**Proteome of Pseudomonas aeruginosa PA14 grown in metal-replete chemically defined medium [1-346 of 2427]**

Pseudomonas aeruginosa strain PA14 was grown aerobically for 8 hours, to early stationary phase, in a chemically defined, amino-acid-rich medium. The medium carried iron, zinc, manganese, nickel, copper and calcium at levels chosen to resemble cystic fibrosis sputum. Whole cells were harvested and their proteins measured by label-free mass spectrometry.

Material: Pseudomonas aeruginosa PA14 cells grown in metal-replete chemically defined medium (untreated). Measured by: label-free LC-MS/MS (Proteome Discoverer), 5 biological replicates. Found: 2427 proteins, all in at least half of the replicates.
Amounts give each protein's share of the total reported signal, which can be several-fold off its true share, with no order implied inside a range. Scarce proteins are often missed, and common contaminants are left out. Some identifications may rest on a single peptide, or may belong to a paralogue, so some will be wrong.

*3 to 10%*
- groEL (Chaperonin GroEL)
- PA14_41570 (major porin and structural outer membrane porin OprF precursor)
- tuf1 (Elongation factor Tu)

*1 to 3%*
- dnaK (Chaperone protein DnaK)
- groES (Co-chaperonin GroES)
- PA14_08820 (elongation factor G)
- PA14_12060 (penicillin-binding protein 2)
- PA14_50290 (flagellin type B)
- rpoB (DNA-directed RNA polymerase subunit beta)

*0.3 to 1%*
- ahcY (Adenosylhomocysteinase)
- ahpC (Alkyl hydroperoxide reductase C)
- atpA (ATP synthase subunit alpha)
- atpD (ATP synthase subunit beta)
- icd (Isocitrate dehydrogenase [NADP])
- infB (Translation initiation factor IF-2)
- PA14_06000 (ClpA/B protease ATP binding subunit)
- PA14_07680 (hypothetical protein)
- PA14_09150 (catalase)
- PA14_09340 (Fe(III)-pyochelin outer membrane receptor)
- PA14_11140 (nonribosomal peptide synthetase)
- PA14_15310 (inosine 5'-monophosphate dehydrogenase)
- PA14_16630 (outer membrane protein, OmpA)
- PA14_18690 (peroxidase)
- PA14_21220 (UspA domain-containing protein)
- PA14_23330 (30S ribosomal protein S1)
- PA14_24445 (NAD-dependent glutamate dehydrogenase)
- PA14_25860 (electron transfer flavoprotein subunit beta)
- PA14_34870 (chitinase)
- PA14_41210 (DNA-binding protein HU)
- PA14_43850 (heat shock protein 90)
- PA14_43940 (succinyl-CoA synthetase subunit alpha)
- PA14_43970 (dihydrolipoamide dehydrogenase)
- PA14_49460 (ribonucleotide-diphosphate reductase subunit alpha)
- PA14_51710 (peptidoglycan associated lipoprotein OprL precursor)
- PA14_51880 (basic amino acid, basic peptide and imipenem outer membrane porin OprD precursor)
- PA14_54170 (bifunctional proline dehydrogenase/pyrroline-5-carboxylate dehydrogenase)
- PA14_56070 (transcriptional regulator MvaT, P16 subunit)
- PA14_58730 (type IV pilin structural subunit)
- PA14_62690 (Osmotically-inducible protein Y)
- PA14_66290 (pyruvate dehydrogenase subunit E1)
- PA14_66875 (polyhydroxyalkanoate synthesis protein PhaF)
- PA14_68330 (arginine deiminase)
- PA14_68340 (ornithine carbamoyltransferase)
- PA14_68400 (LysM domain/BON superfamily protein)
- pchD (Pyochelin synthase PchD)
- pchE (Pyochelin synthetase PchE)
- pchF (Pyochelin synthetase PchF)
- pnp (Polyribonucleotide nucleotidyltransferase)
- ppsA (Phosphoenolpyruvate synthase)
- rplA (Large ribosomal subunit protein uL1)
- rplB (Large ribosomal subunit protein uL2)
- rplE (Large ribosomal subunit protein uL5)
- rplF (Large ribosomal subunit protein uL6)
- rplM (Large ribosomal subunit protein uL13)
- rplO (Large ribosomal subunit protein uL15)
- rplX (Large ribosomal subunit protein uL24)
- rplY (Large ribosomal subunit protein bL25)
- rpoA (DNA-directed RNA polymerase subunit alpha)
- rpoC (DNA-directed RNA polymerase subunit beta')
- rpsB (Small ribosomal subunit protein uS2)
- rpsD (Small ribosomal subunit protein uS4)
- rpsE (Small ribosomal subunit protein uS5)
- rpsG (Small ribosomal subunit protein uS7)
- rpsH (Small ribosomal subunit protein uS8)
- rpsK (Small ribosomal subunit protein uS11)
- rpsU (Small ribosomal subunit protein bS21)
- sucC (Succinate--CoA ligase [ADP-forming] subunit beta)
- tig (Trigger factor)
- tsf (Elongation factor Ts)

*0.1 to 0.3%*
- aspS (Aspartate--tRNA(Asp/Asn) ligase)
- atpG (ATP synthase gamma chain)
- cpbD (Chitin-binding protein CbpD)
- csy3 (CRISPR-associated protein Csy3)
- efp (Elongation factor P)
- eno (Enolase)
- fadB (Fatty acid oxidation complex subunit alpha)
- frr (Ribosome-recycling factor)
- gap2 (Glyceraldehyde-3-phosphate dehydrogenase-like protein)
- glcB (Malate synthase G)
- guaA (GMP synthase [glutamine-hydrolyzing])
- hslU (ATP-dependent protease ATPase subunit HslU)
- ilvC (Ketol-acid reductoisomerase (NADP(+)))
- iscS (Cysteine desulfurase IscS)
- lap (Aminopeptidase)
- lptD (LPS-assembly protein LptD)
- metK (S-adenosylmethionine synthase)
- ndk (Nucleoside diphosphate kinase)
- opgG (Glucans biosynthesis protein G)
- PA14_00020 (DNA polymerase III subunit beta)
- PA14_00710 (osmotically inducible protein OsmC)
- PA14_01490 (hemolysin)
- PA14_01730 (ADP/GDP-polyphosphate phosphotransferase)
- PA14_03450 (4-aminobutyrate aminotransferase)
- PA14_03800 (anaerobically-induced outer membrane porin OprE precursor)
- PA14_04010 (Transcriptional regulator)
- PA14_04110 (D-3-phosphoglycerate dehydrogenase)
- PA14_04300 (DUF1508 domain-containing protein)
- PA14_05220 (cystathionine beta-synthase)
- PA14_05510 (UPF0312 protein PA14_05510)
- PA14_05530 (RND multidrug efflux membrane fusion protein MexA)
- PA14_07130 (transketolase)
- PA14_07230 (fructose-1,6-bisphosphate aldolase)
- PA14_07520 (RNA polymerase sigma factor RpoD)
- PA14_09210 (salicylate biosynthesis isochorismate synthase)
- PA14_09400 (hypothetical protein)
- PA14_09410 (pyrodoxamine 5'-phosphate oxidase)
- PA14_09420 (phenazine biosynthesis protein)
- PA14_11270 (outer membrane protein OprG precursor)
- PA14_14440 (valyl-tRNA synthetase)
- PA14_19370 (asparagine synthetase)
- PA14_20140 (ferredoxin--NADP+ reductase)
- PA14_22890 (glyceraldehyde-3-phosphate dehydrogenase)
- PA14_23370 (UDP-N-acetylglucosamine 2-epimerase)
- PA14_23500 (aromatic amino acid aminotransferase)
- PA14_24270 (aminopeptidase)
- PA14_25110 (DNA topoisomerase I)
- PA14_25560 (ribonuclease E)
- PA14_25880 (electron transfer flavoprotein subunit alpha)
- PA14_27730 (acyl-CoA dehydrogenase)
- PA14_29940 (NADH dehydrogenase subunit G)
- PA14_30180 (monomeric isocitrate dehydrogenase)
- PA14_33000 (glycine dehydrogenase)
- PA14_34840 (non-ribosomal peptide synthetase)
- PA14_35490 (dihydrolipoamide dehydrogenase)
- PA14_37745 (carbamoyl transferase)
- PA14_41220 (Lon protease)
- PA14_41470 (bifunctional aconitate hydratase 2/2-methylisocitrate dehydratase)
- PA14_44000 (dihydrolipoamide succinyltransferase)
- PA14_44010 (2-oxoglutarate dehydrogenase E1)
- PA14_44030 (succinate dehydrogenase flavoprotein subunit)
- PA14_44070 (type II citrate synthase)
- PA14_44290 (aconitate hydratase)
- PA14_46910 (ABC transporter substrate-binding protein)
- PA14_46970 (glutaminase-asparaginase)
- PA14_47120 (Carboxypeptidase regulatory-like domain-containing protein)
- PA14_47540 (outer membrane protein)
- PA14_49200 (PhoP/Q and low Mg2+ inducible outer membrane prote)
- PA14_49410 (cold-shock protein)
- PA14_50740 (Glycine zipper 2TM domain-containing protein)
- PA14_51390 (3-oxoacyl-ACP synthase)
- PA14_51410
- PA14_51720 (translocation protein TolB)
- PA14_52790 (arginine/ornithine binding protein AotJ)
- PA14_53010 (aromatic amino acid aminotransferase)
- PA14_53070 (4-hydroxyphenylpyruvate dioxygenase)
- PA14_53950 (methylcitrate synthase)
- PA14_54210 (ATP-dependent protease)
- PA14_54390 (serine protease MucD)
- PA14_56240 (pyruvate kinase)
- PA14_56590 (Putative universal stress protein)
- PA14_56830 (metalloproteinase outer membrane)
- PA14_58330 (DUF541 domain-containing protein)
- PA14_60190 (clpB protein)
- PA14_60800 (ABC transporter ATP-binding protein)
- PA14_61770 (ribose-phosphate pyrophosphokinase)
- PA14_62770 (transcription elongation factor NusA)
- PA14_62910 (carbamoyl phosphate synthase large subunit)
- PA14_64110 (acetyl-CoA carboxylase biotin carboxylase subunit)
- PA14_65270 (protease subunit HflC)
- PA14_66310 (dihydrolipoamide acetyltransferase)
- PA14_66680 (malic enzyme)
- PA14_66880 (hypothetical protein)
- PA14_67600 (glutamine synthetase)
- PA14_68200 (glucose-1-phosphate thymidylyltransferase)
- PA14_69000 (aminopeptidase)
- PA14_69240 (delta-aminolevulinic acid dehydratase)
- PA14_72540 (ribonucleotide reductase)
- pepA (Probable cytosol aminopeptidase)
- phzB2 (Phenazine biosynthesis protein PhzB 2)
- pqsH (2-heptyl-3-hydroxy-4(1H)-quinolone synthase)
- purA (Adenylosuccinate synthetase)
- pyrG (CTP synthase)
- rplC (Large ribosomal subunit protein uL3)
- rplD (Large ribosomal subunit protein uL4)
- rplJ (Large ribosomal subunit protein uL10)
- rplK (Large ribosomal subunit protein uL11)
- rplN (Large ribosomal subunit protein uL14)
- rplP (Large ribosomal subunit protein uL16)
- rplQ (Large ribosomal subunit protein bL17)
- rplR (Large ribosomal subunit protein uL18)
- rplS (Large ribosomal subunit protein bL19)
- rplU (Large ribosomal subunit protein bL21)
- rplV (Large ribosomal subunit protein uL22)
- rpmF (Large ribosomal subunit protein bL32)
- rpsC (Small ribosomal subunit protein uS3)
- rpsF (Small ribosomal subunit protein bS6)
- rpsI (Small ribosomal subunit protein uS9)
- rpsJ (Small ribosomal subunit protein uS10)
- rpsL (Small ribosomal subunit protein uS12)
- rpsM (Small ribosomal subunit protein uS13)
- rpsN (Small ribosomal subunit protein uS14)
- rpsO (Small ribosomal subunit protein uS15)
- rpsP (Small ribosomal subunit protein bS16)
- rpsQ (Small ribosomal subunit protein uS17)
- rpsR (Small ribosomal subunit protein bS18)
- rpsS (Small ribosomal subunit protein uS19)
- rpsT (Small ribosomal subunit protein bS20)
- secA (Protein translocase subunit SecA)
- spuD (Putrescine-binding periplasmic protein SpuD)

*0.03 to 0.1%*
- accD (Acetyl-coenzyme A carboxylase carboxyl transferase subunit beta)
- algC (Phosphomannomutase/phosphoglucomutase)
- argG (Argininosuccinate synthase)
- argS (Arginine--tRNA ligase)
- clpX (ATP-dependent Clp protease ATP-binding subunit ClpX)
- coq7 (3-demethoxyubiquinol 3-hydroxylase)
- csy1 (CRISPR-associated protein Csy1)
- dapB (4-hydroxy-tetrahydrodipicolinate reductase)
- dnaJ (Chaperone protein DnaJ)
- fabB (3-oxoacyl-[acyl-carrier-protein] synthase 1)
- fabV (Enoyl-[acyl-carrier-protein] reductase [NADH])
- fadA (3-ketoacyl-CoA thiolase)
- glnS (Glutamine--tRNA ligase)
- ileS (Isoleucine--tRNA ligase)
- ispG (4-hydroxy-3-methylbut-2-en-1-yl diphosphate synthase (flavodoxin))
- leuS (Leucine--tRNA ligase)
- lysS (Lysine--tRNA ligase)
- metG (Methionine--tRNA ligase)
- murA (UDP-N-acetylglucosamine 1-carboxyvinyltransferase)
- nuoC (NADH-quinone oxidoreductase subunit C/D)
- PA14_00050 (DNA gyrase subunit B)
- PA14_02220 (chemotaxis transducer)
- PA14_03430 (succinate-semialdehyde dehydrogenase I)
- PA14_05230 (cystathionine gamma-lyase)
- PA14_05560 (ATP-dependent RNA helicase)
- PA14_05960 (cold-shock protein)
- PA14_06600 (acyl-CoA dehydrogenase)
- PA14_08710 (transcription antitermination protein NusG)
- PA14_09200 (single-stranded DNA-binding protein)
- PA14_09290 (pyochelin biosynthetic protein PchG)
- PA14_09300 (ABC transporter ATP-binding protein)
- PA14_09320 (ABC transporter ATP-binding protein)
- PA14_09530 (RND efflux membrane fusion protein)
- PA14_10530 (GntR family transcriptional regulator)
- PA14_10540 (iron-sulfur cluster-binding protein)
- PA14_10550 (sulfite or nitrite reductas)
- PA14_12100 (D-ala-D-ala-carboxypeptidase)
- PA14_13140 (DUF1329 domain-containing protein)
- PA14_14910 (hypothetical protein)
- PA14_15070 (outer membrane copper receptor OprC)
- PA14_15740 (phosphoribosylformylglycinamidine synthase)
- PA14_16640 (lipoprotein)
- PA14_16950 (tetrahydrodipicolinate succinylase)
- PA14_17150 (outer membrane antigen)
- PA14_20750 (chemotaxis protein)
- PA14_21175 (Putative ABC-type phosphate/phosphonate transport system, periplasmic component)
- PA14_21820 (peptidyl-prolyl cis-trans isomerase, FkbP-type)
- PA14_21880 (periplasmic tail-specific protease)
- PA14_22020 (cell division inhibitor MinD)
- PA14_22910 (phosphogluconate dehydratase)
- PA14_23010 (ABC transporter ATP-binding protein)
- PA14_23030 (glucose/carbohydrate outer membrane porin OprB precursor)
- PA14_23070 (glucose-6-phosphate 1-dehydrogenase)
- PA14_23260 (DNA gyrase subunit A)
- PA14_23310 (bifunctional cyclohexadienyl dehydrogenase/ 3-phosphoshikimate 1-carboxyvinyltransferase)
- PA14_23420 (Putative zinc-binding dehydrogenase)
- PA14_23680 (heat-shock protein IbpA)
- PA14_23920 (amidophosphoribosyltransferase)
- PA14_24770 (DUF883 domain-containing protein)
- PA14_25660 (3-ketoacyl-ACP reductase)
- PA14_28400 (outer membrane OprD family porin)
- PA14_28660 (translation initiation factor IF-3)
- PA14_29110 (cysteine synthase A)
- PA14_29590 (transcriptional regulator)
- PA14_30050 (isocitrate lyase)
- PA14_30230 (ATP-dependent Clp protease, ATP-binding subunit ClpA)
- PA14_30800 (Putative nitroreductase)
- PA14_31530 (acyl-CoA thiolase)
- PA14_31540 (acyl-CoA dehydrogenase)
- PA14_32950 (Amidohydrolase 3 domain-containing protein)
- PA14_34490 (Putative acyl-CoA dehydrogenase)
- PA14_35500 (branched-chain alpha-keto acid dehydrogenase subunit E2)
- PA14_38530 (fumarylacetoacetase)
- PA14_38630 (acetyl-CoA acetyltransferase)
- PA14_40770 (sulfite reductase)
- PA14_40830 (oxidoreductase)
- PA14_41390 (peptidyl-prolyl cis-trans isomerase B)
- PA14_41440 (hypothetical protein)
- PA14_44080 (START domain-containing protein)
- PA14_45500 (purine-binding chemotaxis protein)
- PA14_46520 (Lipoprotein)
- PA14_46890 (short-chain dehydrogenase)
- PA14_47490 (Putative enzyme)
- PA14_48590 (Methyltransferase domain-containing protein)
- PA14_49470 (ribonucleotide-diphosphate reductase subunit beta)
- PA14_50520 (branched-chain amino acid transport protein BraC)
- PA14_50880 (Probable outer membrane protein)
- PA14_51420
- PA14_51830 (DNA-binding stress protein)
- PA14_52060 (Dehydrogenase)
- PA14_52130 (Chain-length determining protein)
- PA14_52150 (lipopolysaccharide biosynthetic protein LpxO2)
- PA14_53000 (Putative pterin-4-alpha-carbinolamine dehydratase)
- PA14_53040 (lysozyme inhibitor)
- PA14_53480 (phosphate acetyltransferase)
- PA14_54000 (2-methylcitrate dehydratase)
- PA14_56000 (chemotactic transducer PctA)
- PA14_57050 (3-ketoacyl-ACP reductase)
- PA14_57130 (Nucleotide-binding protein PA14_57130)
- PA14_57710 (bifunctional sulfate adenylyltransferase subunit 1/adenylylsulfate kinase)
- PA14_58150 (rod shape-determining protein MreB)
- PA14_58570 (outer membrane ferric siderophore receptor)
- PA14_58630 (ornithine decarboxylase)
- PA14_59840 (Uncharacterized protein)
- PA14_61390 (lipoprotein)
- PA14_62230 (Aminoglycoside phosphotransferase domain-containing protein)
- PA14_62350 (heme/hemoglobin uptake outer membrane receptor PhuR)
- PA14_62490 (suppressor protein DksA)
- PA14_62680 (CsbD-like domain-containing protein)
- PA14_63020 (ferric uptake regulation protein)
- PA14_63270 (3-ketoacyl-ACP reductase)
- PA14_64030 (DUF2333 family protein)
- PA14_64480 (DNA-binding transcriptional activator OsmE)
- PA14_65200 (exoribonuclease RNase R)
- PA14_65280 (protease subunit HflK)
- PA14_66260 (branched-chain amino acid aminotransferase)
- PA14_66840 (poly(3-hydroxyalkanoic acid) synthase 2)
- PA14_67810 (carboxyl-terminal protease)
- PA14_68350 (carbamate kinase)
- PA14_68360 (beta-ketoacyl synthase)
- PA14_69090 (hypothetical protein)
- PA14_69190 (transcription termination factor Rho)
- PA14_69370 (alginate regulatory protein AlgP)
- PA14_69470 (alginate biosynthesis regulatory protein AlgR)
- PA14_69810 (nitrogen regulatory protein P-II 2)
- PA14_70040 (D-amino acid dehydrogenase small subunit)
- PA14_70140 (aldehyde dehydrogenase)
- PA14_70180 (50S ribosomal protein L33)
- PA14_71630 (alcohol dehydrogenase)
- PA14_72490 (DNA polymerase I)
- PA14_72520 (ribonucleoside-diphosphate reductase)
- pckA (Phosphoenolpyruvate carboxykinase (ATP))
- pgk (Phosphoglycerate kinase)
- proS (Proline--tRNA ligase)
- rplT (Large ribosomal subunit protein bL20)
- rplW (Large ribosomal subunit protein uL23)
- rpmA (Large ribosomal subunit protein bL27)
- rpmB (Large ribosomal subunit protein bL28)
- rpmD (Large ribosomal subunit protein uL30)
- rpmE (Large ribosomal subunit protein bL31)
- sthA (Soluble pyridine nucleotide transhydrogenase)
- sutA (Transcriptional regulator SutA)
- tal (Transaldolase)
- thrS (Threonine--tRNA ligase)
- trmB (tRNA (guanine-N(7)-)-methyltransferase)
- ubiE (Ubiquinone/menaquinone biosynthesis C-methyltransferase UbiE)
- zipA (Cell division protein ZipA)

Elongation factor Tu, the chaperonin GroEL and the major outer membrane porin OprF lead the list, as expected for a Gram-negative bacterial cell. The pyochelin siderophore synthetases PchD, PchE and PchF and the Fe(III)-pyochelin receptor rank high even in iron-containing medium. Arginine deiminase and ornithine carbamoyltransferase of the arginine deiminase pathway are also prominent.